# rpl14, Large ribosomal subunit protein eL14 in Oreochromis niloticus

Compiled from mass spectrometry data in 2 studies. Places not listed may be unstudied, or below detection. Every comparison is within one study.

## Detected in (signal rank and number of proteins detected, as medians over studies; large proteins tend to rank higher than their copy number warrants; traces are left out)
- kidney | rank 640 of 1100 (1 study)
- sperm | rank 1000 of 2700 (1 study)

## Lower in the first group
- sperm of adult male Nile tilapia | 32 °C vs 28 °C for 120 days | 2.2-fold (n=6)